== Amuc_1114 (Outer membrane autotransporter barrel domain protein), Akkermansia muciniphila ==

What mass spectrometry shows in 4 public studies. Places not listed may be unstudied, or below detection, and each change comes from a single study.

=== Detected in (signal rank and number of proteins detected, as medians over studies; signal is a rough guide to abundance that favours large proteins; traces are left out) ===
feces (Mus musculus with Bacteroides caecimuris with Akkermansia muciniphila): no. 880 of 3900 (1 study)
cultured cells: no. 530 of 960 (2 studies, 34 to 1000)

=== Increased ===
feces of gnotobiotic mice colonized with Bacteroides caecimuris; added Akkermansia muciniphila vs Bacteroides caecimuris alone, in control mice: quantified only in wild type, +Akkermansia (n=6)

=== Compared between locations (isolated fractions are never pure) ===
secreted fractions of Akkermansia muciniphila culture medium; extracellular vesicles vs EV-free supernatant: quantified only in Extracellular vesicles (n=3)